**Zebrafish PAC2 cells: late stationary phase (day 28) versus early exponential phase (day 4) proteome (rows 1–279 of 1958)**

This comparison contrasts zebrafish PAC2 embryonic cells four days after seeding, while dividing rapidly, with the same culture kept for 28 days, long after reaching confluence. Cells were grown in L-15 medium with 5% fetal calf serum at 26 °C. Proteins were quantified by label-free data-independent acquisition mass spectrometry in the non-phosphorylated peptide fraction remaining after Fe3+-NTA phosphopeptide enrichment.

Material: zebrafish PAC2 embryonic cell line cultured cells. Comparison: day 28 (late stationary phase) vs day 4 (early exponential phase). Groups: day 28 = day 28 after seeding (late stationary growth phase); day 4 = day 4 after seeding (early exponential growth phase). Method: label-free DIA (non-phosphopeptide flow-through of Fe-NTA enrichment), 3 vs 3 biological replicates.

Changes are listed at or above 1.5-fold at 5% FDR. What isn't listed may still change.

Of 6353 proteins tested, 970 were higher and 988 lower in “day 28” than in “day 4”.

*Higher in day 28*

| Symbol | Protein | Fold change | Consistent replicates |
| --- | --- | --- | --- |
| fbln7 | Fibulin-7 isoform X3 | 22× | 3/3 |
| lum | Lumican | 21× | 3/3 |
| plpp2a | Phospholipid phosphatase 2 | 20× | 3/3 |
| cd248b | Endosialin | 15× | 3/3 |
| ndrg2 | Protein NDRG2 | 13× | 3/3 |
| hspb1 | Heat shock protein beta-1 | 12× | 3/3 |
| mmp2 | 72 kDa type IV collagenase | 12× | 3/3 |
| pde10a | Phosphodiesterase | 10× | 3/3 |
| col8a2 | Collagen alpha-2(VIII) chain isoform X1 | 10× | 3/3 |
| A0A8M9PSK5 |  | 8.5× | 3/3 |
| col11a1b | Collagen type XI alpha-1b | 7.9× | 3/3 |
| col5a2a | Collagen, type V, alpha 2a precursor | 7.6× | 3/3 |
| lmbrd1 | Lysosomal cobalamin transport escort protein LMBD1 | 7.4× | 3/3 |
| ada2a | Adenosine deaminase 2-A | 7.4× | 3/3 |
| cryabb | Alpha-crystallin B chain | 7.3× | 3/3 |
| acyp2 | Acylphosphatase | 7.2× | 3/3 |
| col6a2 | Collagen alpha-2(VI) chain | 7.2× | 3/3 |
| cd9r | Tetraspanin | 7× | 3/3 |
| sts | Steroid sulfatase (microsomal), isozyme S | 6.5× | 3/3 |
| fn1b | Fibronectin | 6.5× | 3/3 |
| A0A8M6Z0G5 |  | 6.3× | 3/3 |
| fto | Alpha-ketoglutarate-dependent dioxygenase FTO | 6.3× | 3/3 |
| lgmn | Legumain | 6.1× | 3/3 |
| A0A8M3AZH0 |  | 6.1× | 3/3 |
| si:dkey-7j14.6 | Si:dkey-7j14.6 | 6.1× | 3/3 |
| col1a1b | Collagen, type I, alpha 1b isoform X1 | 6× | 3/3 |
| col26a1 | Uncharacterized protein col26a1 isoform X1 | 6× | 3/3 |
| hmgn1b | Non-histone chromosomal protein HMG-like | 5.9× | 3/3 |
| creg2 | Cellular repressor of E1A-stimulated genes 2 | 5.7× | 3/3 |
| col18a1a | Collagen type XVIII alpha 1 chain a isoform X2 | 5.6× | 3/3 |
| kctd15 | BTB/POZ domain-containing protein kctd15 | 5.5× | 3/3 |
| acp2 | Lysosomal acid phosphatase | 5.5× | 3/3 |
| scarb1 | Scavenger receptor class B member 1 | 5.3× | 3/3 |
| tlr3 | Toll-like receptor 3 | 5.3× | 3/3 |
| itih6 | Inter-alpha-trypsin inhibitor heavy chain H6 | 5.3× | 3/3 |
| rplp2a | Large ribosomal subunit protein P2 | 5.3× | 3/3 |
| flot2b | Flotillin | 5.3× | 3/3 |
| col11a1a | Collagen, type XI, alpha 1a | 5.2× | 3/3 |
| igfbp6b | Insulin-like growth factor-binding protein 6 | 5.2× | 3/3 |
| stat2 | Signal transducer and activator of transcription | 5.1× | 3/3 |
| col12a1b | Collagen alpha-1(XII) chain | 5× | 3/3 |
| lpin1a | phosphatidate phosphatase | 5× | 3/3 |
| kctd12.1 | BTB/POZ domain-containing protein KCTD12.1 | 5× | 3/3 |
| hmox1a | Heme oxygenase | 5× | 3/3 |
| A0A8M2BG98 |  | 5× | 3/3 |
| mecp2 | Methyl-CpG-binding protein 2 | 5× | 3/3 |
| col1a2 | Collagen alpha-2(I) chain isoform X1 | 4.9× | 3/3 |
| p4ha1a | Prolyl 4-hydroxylase subunit alpha-1 | 4.9× | 3/3 |
| chd3 | Chromodomain-helicase-DNA-binding protein 3 isoform X3 | 4.9× | 3/3 |
| ppdpfb | Pancreatic progenitor cell differentiation and proliferation factor B | 4.9× | 3/3 |
| map2 | Microtubule-associated protein | 4.9× | 3/3 |
| A0A8M3B2N6 |  | 4.8× | 3/3 |
| plxdc2b | Plexin domain containing 2 | 4.8× | 3/3 |
| col1a1a | Chihuahua | 4.7× | 3/3 |
| entpd1 | Ectonucleoside triphosphate diphosphohydrolase 1 | 4.6× | 3/3 |
| si:ch73-61d6.3 | Occludin | 4.6× | 3/3 |
| pon2 | Paraoxonase | 4.5× | 3/3 |
| A0A8M9PT57 |  | 4.5× | 3/3 |
| cyp27a2 | Si:ch211-113j14.1 | 4.5× | 3/3 |
| rcn3 | Reticulocalbin 3, EF-hand calcium binding domain | 4.5× | 3/3 |
| cyp8b1.3 | Cytochrome P450 8B3 | 4.4× | 3/3 |
| synpo | Synaptopodin | 4.4× | 3/3 |
| sephs3 | Selenide, water dikinase 3 | 4.4× | 3/3 |
| dpysl3 | Dihydropyrimidinase-related protein 3 | 4.4× | 3/3 |
| flot2a | Flotillin-2a | 4.3× | 3/3 |
| mrc2 | C-type mannose receptor 2 | 4.3× | 3/3 |
| slc44a2 | Choline transporter-like protein 2 | 4.3× | 3/3 |
| col6a1 | Collagen, type VI, alpha 1 | 4.2× | 3/3 |
| erlin2 | Erlin-2 | 4.2× | 3/3 |
| rps6ka2 | Ribosomal protein S6 kinase | 4.1× | 3/3 |
| A0A8M2BDZ6 |  | 4× | 3/3 |
| scinlb | Macrophage-capping protein | 4× | 3/3 |
| nupr1b | Nuclear protein 1b | 4× | 3/3 |
| ak1 | Adenylate kinase isoenzyme 1 | 4× | 3/3 |
| tmem201 | Transmembrane protein 201 | 4× | 3/3 |
| adamtsl4 | Thrombospondin type-1 domain-containing protein 4 | 4× | 3/3 |
| ggh | folate gamma-glutamyl hydrolase | 3.9× | 3/3 |
| p3h1 | procollagen-proline 3-dioxygenase | 3.9× | 3/3 |
| tns2a | Tensin-2 isoform X3 | 3.9× | 3/3 |
| svild | Supervillin d | 3.8× | 3/3 |
| lxn | Latexin isoform X5 | 3.8× | 3/3 |
| lyn | Tyrosine-protein kinase | 3.8× | 3/3 |
| flot1b | Flotillin | 3.8× | 3/3 |
| asmt2 | Acetylserotonin O-methyltransferase | 3.8× | 3/3 |
| hp1bp3 | Heterochromatin protein 1-binding protein 3 | 3.8× | 3/3 |
| coq10b | Coenzyme Q-binding protein COQ10 homolog B, mitochondrial | 3.8× | 3/3 |
| A0A8M6YY36 |  | 3.8× | 3/3 |
| tkfc | Triokinase/FMN cyclase | 3.7× | 3/3 |
| arfip1 | Arfaptin-1 isoform X1 | 3.7× | 3/3 |
| grhpra | Glyoxylate reductase/hydroxypyruvate reductase | 3.7× | 3/3 |
| rpe65b | All-trans-retinyl ester 13-cis isomerohydrolase | 3.7× | 3/3 |
| ggcx | Vitamin K-dependent gamma-carboxylase | 3.7× | 3/3 |
| nrp2b | Neuropilin | 3.6× | 3/3 |
| macroh2a2 | Core histone macro-H2A | 3.6× | 3/3 |
| rpz5 | Rapunzel 5 | 3.6× | 3/3 |
| zgc:110843 | Uncharacterized protein LOC541492 | 3.6× | 3/3 |
| lect2.2 | Leukocyte cell-derived chemotaxin-2 | 3.6× | 3/3 |
| gstz1 | Maleylacetoacetate isomerase | 3.6× | 3/3 |
| pdcd4a | Programmed cell death protein 4 | 3.6× | 3/3 |
| rpz2 | Rapunzel 2 | 3.6× | 2/2 |
| appl1 | DCC-interacting protein 13-alpha | 3.6× | 3/3 |
| si:ch211-74m13.1 | Intercellular adhesion molecule 1 isoform X2 | 3.6× | 3/3 |
| A0A8M9PD17 |  | 3.5× | 3/3 |
| gxylt2 | UDP-D-xylose:beta-D-glucoside alpha-1,3-D-xylosyltransferase | 3.5× | 3/3 |
| stag1a | Cohesin subunit SA | 3.5× | 3/3 |
| hoxb6a | Homeobox protein Hox-B6a | 3.5× | 3/3 |
| b3glcta | Beta-3-glucosyltransferase a | 3.5× | 3/3 |
| arsa | Arylsulfatase A | 3.5× | 3/3 |
| limch1b | LIM and calponin homology domains 1b | 3.5× | 3/3 |
| plbd1a | Phospholipase B-like | 3.5× | 3/3 |
| pdk4 | Protein-serine/threonine kinase | 3.5× | 3/3 |
| naga | Alpha-galactosidase | 3.4× | 3/3 |
| hnrnph3 | Heterogeneous nuclear ribonucleoprotein H3 (2H9) | 3.4× | 3/3 |
| adgre5b.2 | Adhesion G protein-coupled receptor E5 | 3.4× | 3/3 |
| acap2b | Arf-GAP with coiled-coil, ANK repeat and PH domain-containing protein | 3.4× | 3/3 |

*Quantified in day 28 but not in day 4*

| Gene | Name | Replicates detected |
| --- | --- | --- |
| loxl3a | Lysyl oxidase homolog 3A | 3/3 |
| hpdb | 4-hydroxyphenylpyruvate dioxygenase | 3/3 |
| sez6l | Seizure-related 6 homolog (mouse)-like | 3/3 |
| ugt1b1 | UDP-glucuronosyltransferase | 3/3 |
| pcmtd2b | Protein-L-isoaspartate O-methyltransferase domain-containing protein 2 | 3/3 |
| itga11a | Integrin alpha-11a isoform X1 | 3/3 |
| fbp1b | Fructose-1,6-bisphosphatase 1 | 3/3 |
| shisa3 | Protein shisa-3 homolog precursor | 3/3 |
| tlcd4b | TLC domain-containing protein 4-B | 3/3 |
| pptc7 | Protein phosphatase PTC7 homolog | 3/3 |
| A0A8M9PEG3 |  | 3/3 |
| vipr2 | Vasoactive intestinal peptide receptor 2 | 3/3 |
| mideasa | ELM2 and Myb/SANT-like domain containing 1a | 3/3 |
| xpr1a | Si:dkey-6n6.7 protein | 3/3 |
| pcdh12 | Protocadherin-12 | 3/3 |
| scn4ab | Sodium channel protein | 3/3 |
| mink1 | non-specific serine/threonine protein kinase | 3/3 |
| dhx58 | RNA helicase | 3/3 |
| pcmtd1 | Protein-L-isoaspartate O-methyltransferase domain-containing protein 1 | 3/3 |
| mxe | Interferon-induced GTP-binding protein MxE | 3/3 |
| dap | Death-associated protein 1 homolog | 3/3 |
| aebp1b | Uncharacterized protein aebp1b isoform X2 | 3/3 |
| pdcd4b | Programmed cell death protein 4 | 3/3 |
| fth1a | Ferritin | 3/3 |
| keap1b | Kelch-like ECH-associated protein 1B | 3/3 |
| spon2a | Spondin-2 | 3/3 |

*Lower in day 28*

| Gene name | Protein name | Fold change | Consistent replicates |
| --- | --- | --- | --- |
| sqlea | Squalene monooxygenase | 19× | 2/2 |
| pkp3a | Plakophilin-3a isoform X2 | 13× | 3/3 |
| uqcrh | Cytochrome b-c1 complex subunit 6 | 12× | 2/2 |
| anln2 | Anillin, actin binding protein 2 isoform X5 | 9.5× | 3/3 |
| pbk | Lymphokine-activated killer T-cell-originated protein kinase homolog | 9.2× | 2/2 |
| kif11 | Kinesin family member 11 | 9× | 2/2 |
| si:ch211-266i6.3 | Cytoskeleton-associated protein 2 isoform X2 | 8.9× | 3/3 |
| dut | Deoxyuridine 5'-triphosphate nucleotidohydrolase | 8.9× | 3/3 |
| tyms | Thymidylate synthase | 8.8× | 3/3 |
| armc1l | Armadillo repeat-containing protein 1 | 8.7× | 2/2 |
| aclya | ATP-citrate synthase | 8.3× | 3/3 |
| anln | Anillin | 8.2× | 3/3 |
| chaf1a | Chromatin assembly factor 1 subunit A | 8× | 3/3 |
| hells | Proliferation-associated SNF2-like protein | 8× | 2/2 |
| wdhd1 | WD repeat and HMG-box DNA-binding protein 1 | 7.8× | 3/3 |
| pcna | Proliferating cell nuclear antigen | 7.6× | 3/3 |
| srpx | Sushi repeat-containing protein SRPX isoform X1 | 7.5× | 2/2 |
| chaf1b | Chromatin assembly factor 1 subunit B | 7.2× | 3/3 |
| rab24 | Ras-related protein Rab-24 | 7.2× | 3/3 |
| crabp2a | Cellular retinoic acid binding protein type II | 7.1× | 2/2 |
| pcolce2b | Procollagen C-endopeptidase enhancer 2b | 7× | 3/3 |
| ncapg2 | Condensin-2 complex subunit G2 | 6.9× | 3/3 |
| fdft1 | Squalene synthase | 6.8× | 3/3 |
| tk1 | Thymidine kinase | 6.8× | 3/3 |
| sema3e | Semaphorin-3E isoform X1 | 6.8× | 3/3 |
| dnmt1 | DNA (cytosine-5)-methyltransferase | 6.8× | 3/3 |
| A0A8M1REI0 |  | 6.7× | 3/3 |
| pola1 | DNA polymerase | 6.6× | 3/3 |
| pcyt2 | ethanolamine-phosphate cytidylyltransferase | 6.5× | 3/3 |
| cyb5r2 | NADH-cytochrome b5 reductase 2 | 6.5× | 2/2 |
| ccn2a | CCN family member 2 | 6.3× | 3/3 |
| prim2 | DNA primase large subunit | 6.2× | 3/3 |
| uhrf1 | E3 ubiquitin-protein ligase UHRF1 | 6.2× | 3/3 |
| rrm2 | Ribonucleoside-diphosphate reductase subunit M2 | 6.2× | 3/3 |
| kif4 | Kinesin family member 4 | 6.1× | 3/3 |
| kpna2 | Importin subunit alpha | 6.1× | 3/3 |
| ercc6l | DNA excision repair protein ERCC-6-like | 6.1× | 3/3 |
| asf1ba | Histone chaperone asf1b-A | 6× | 3/3 |
| cdc45 | CDC45 cell division cycle 45 homolog (S. cerevisiae) | 6× | 3/3 |
| mki67 | Marker of proliferation Ki-67 | 5.9× | 3/3 |
| cdk1 | Cyclin-dependent kinase 1 | 5.8× | 3/3 |
| msh6 | DNA mismatch repair protein | 5.8× | 3/3 |
| kif20a | Kinesin-like protein | 5.8× | 3/3 |
| hmgcs1 | Hydroxymethylglutaryl-CoA synthase | 5.7× | 3/3 |
| top2a | DNA topoisomerase 2 | 5.7× | 3/3 |
| sdc2 | Syndecan | 5.7× | 2/2 |
| dnajb5 | DnaJ heat shock protein family (Hsp40) member B5 | 5.7× | 3/3 |
| si:dkey-12l12.1 | Uncharacterized protein si:dkey-12l12.1 isoform X1 | 5.6× | 2/2 |
| gapdh | Glyceraldehyde-3-phosphate dehydrogenase | 5.5× | 3/3 |
| ccnb1 | G2/mitotic-specific cyclin-B1 | 5.4× | 3/3 |
| mcm5 | DNA replication licensing factor MCM5 | 5.4× | 3/3 |
| fanci | Fanconi anemia group I protein isoform X1 | 5.4× | 3/3 |
| sema3c | Semaphorin-3C | 5.4× | 3/3 |
| ENSBTAP00000002914 |  | 5.3× | 3/3 |
| ncapd2 | Condensin complex subunit 1 | 5.3× | 3/3 |
| A0A8M6Z1D1 |  | 5.3× | 3/3 |
| rrm1 | Ribonucleoside-diphosphate reductase | 5.2× | 3/3 |
| rnaseh2c | Ribonuclease H2 subunit C | 5.2× | 3/3 |
| fancd2 | FA complementation group D2 | 5.2× | 3/3 |
| mcm2 | DNA replication licensing factor MCM2 | 5.1× | 3/3 |
| A0A8M2BAY8 |  | 5× | 3/3 |
| pole | DNA polymerase epsilon catalytic subunit | 5× | 3/3 |
| mthfd2 | Bifunctional methylenetetrahydrofolate dehydrogenase/cyclohydrolase, mitochondrial | 4.9× | 3/3 |
| dkk2 | Dickkopf-related protein 2 precursor | 4.9× | 3/3 |
| mcm7 | DNA replication licensing factor MCM7 | 4.9× | 3/3 |
| cdca7b | Cell division cycle-associated 7-like protein | 4.9× | 2/2 |
| smc2 | Structural maintenance of chromosomes protein | 4.9× | 3/3 |
| rpa3 | Replication protein A 14 kDa subunit | 4.9× | 3/3 |
| cdh1 | Cadherin-1 | 4.8× | 3/3 |
| sp100.1 | Nuclear body protein SP140-like protein isoform X1 | 4.8× | 2/2 |
| suz12a | Polycomb protein suz12-A | 4.8× | 3/3 |
| msh2 | DNA mismatch repair protein | 4.8× | 3/3 |
| mcm3 | DNA replication licensing factor MCM3 | 4.7× | 3/3 |
| mcmbp | Mini-chromosome maintenance complex-binding protein | 4.7× | 3/3 |
| rad51 | DNA repair protein RAD51 homolog | 4.6× | 2/2 |
| chchd10 | Coiled-coil-helix-coiled-coil-helix domain-containing 10 | 4.6× | 3/3 |
| hif1an | Hypoxia-inducible factor 1-alpha inhibitor | 4.6× | 3/3 |
| dck | Dck protein | 4.6× | 3/3 |
| rbms1a | RNA-binding motif, single-stranded-interacting protein 1 isoform X2 | 4.6× | 3/3 |
| hpdl | 4-hydroxyphenylpyruvate dioxygenase | 4.5× | 3/3 |
| epha2a | receptor protein-tyrosine kinase | 4.5× | 3/3 |
| fdps | Farnesyl pyrophosphate synthase | 4.5× | 3/3 |
| ncaph | Condensin complex subunit 2 | 4.5× | 3/3 |
| orc5 | Origin recognition complex subunit 5 | 4.5× | 3/3 |
| stmn1a | Stathmin | 4.4× | 3/3 |
| gins4 | DNA replication complex GINS protein SLD5 | 4.4× | 3/3 |
| tfr1b | Transferrin receptor protein 1 | 4.4× | 3/3 |
| pnp5b | Purine nucleoside phosphorylase | 4.4× | 3/3 |
| mcm6 | DNA replication licensing factor MCM6 | 4.4× | 3/3 |
| tfr1a | Transferrin receptor protein 1 | 4.4× | 3/3 |
| igfbp5b | Insulin-like growth factor-binding protein 5 | 4.4× | 3/3 |
| smc4 | Structural maintenance of chromosomes protein | 4.4× | 3/3 |
| mcm4 | DNA replication licensing factor MCM4 | 4.4× | 3/3 |
| otc | ornithine carbamoyltransferase | 4.4× | 3/3 |
| them6 | Protein THEM6 | 4.4× | 3/3 |
| ociad2 | OCIA domain-containing 2 | 4.3× | 3/3 |
| cdk2 | cyclin-dependent kinase | 4.3× | 3/3 |
| lig1 | DNA ligase | 4.3× | 3/3 |
| asf1bb | Histone chaperone asf1b-B | 4.3× | 3/3 |
| hpse2 | Inactive heparanase-2 isoform X1 | 4.3× | 3/3 |
| tagln3b | Transgelin | 4.3× | 3/3 |
| pole2 | DNA polymerase epsilon subunit | 4.3× | 3/3 |
| rb1 | Retinoblastoma-associated protein | 4.3× | 3/3 |
| pcdh1b | Protocadherin 1b | 4.3× | 2/2 |
| pola2 | DNA polymerase alpha subunit B | 4.3× | 3/3 |
| ncapd3 | Condensin-2 complex subunit D3 | 4.2× | 3/3 |
| cyp51 | Lanosterol 14-alpha demethylase | 4.2× | 3/3 |
| ntn1a | Netrin-1 | 4.2× | 3/3 |
| igflr1 | IGF-like family receptor 1 | 4.2× | 3/3 |
| nasp | Nuclear autoantigenic sperm protein | 4.1× | 3/3 |
| ENSBTAP00000022763 |  | 4.1× | 3/3 |
| pdcd2 | Programmed cell death 2 | 4× | 3/3 |
| ebp | 3-beta-hydroxysteroid-Delta(8), Delta(7)-isomerase | 4× | 3/3 |
| ube2c | Ubiquitin-conjugating enzyme E2 C | 3.9× | 3/3 |
| lyar | Cell growth-regulating nucleolar protein | 3.9× | 3/3 |
| ncapg | Condensin complex subunit 3 | 3.9× | 3/3 |

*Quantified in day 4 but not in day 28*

| Symbol | Name | Replicates detected |
| --- | --- | --- |
| mad2l1 | Mitotic spindle assembly checkpoint protein MAD2A | 3/3 |
| chek1 | Serine/threonine-protein kinase CHK1 | 3/3 |
| prc2 | Zgc:86764 | 3/3 |
| fosl1a | Fos-related antigen 1a isoform X1 | 3/3 |
| mafk | Transcription factor MafK isoform X1 | 3/3 |
| lrr1 | Leucine-rich repeat protein 1 | 3/3 |
| suv39h1b | Histone-lysine N-methyltransferase | 3/3 |
| tmod4 | Sk-tropomodulin | 3/3 |
| nrcama | Neural cell adhesion molecule L1 | 3/3 |
| ncaph2 | Condensin-2 complex subunit H2 | 3/3 |
| timp2a | Metalloproteinase inhibitor 2 | 3/3 |
| gins1 | DNA replication complex GINS protein PSF1 | 3/3 |
| cenpu | Centromere protein U | 3/3 |
| ctnnd2b | Catenin delta-2b isoform X6 | 3/3 |
| A0A8M3ANV3 |  | 3/3 |
| fanca | Fanconi anemia A | 3/3 |
| mis18bp1 | Mis18-binding protein 1 isoform X2 | 3/3 |
| si:ch211-244o22.2 | Si:ch211-244o22.2 | 3/3 |
| hbegfa | Proheparin-binding EGF-like growth factor | 3/3 |
| nuf2 | Kinetochore protein Nuf2 | 3/3 |
| A0A8M9PQJ6 |  | 3/3 |
| cenpe | Centromere-associated protein E | 3/3 |

Proteins of DNA synthesis and chromatin replication, including PCNA, thymidylate synthase, thymidine kinase, CAF-1 subunits, DNMT1 and HELLS, fall sharply, and CHK1, MAD2 and GINS1 are not detected at day 28. Matrix proteins such as fibulin-7, lumican, fibronectin, MMP2 and several collagens rise strongly, alongside HSPB1 and alpha-crystallin B. Cholesterol synthesis enzymes squalene monooxygenase and squalene synthase are among the most reduced.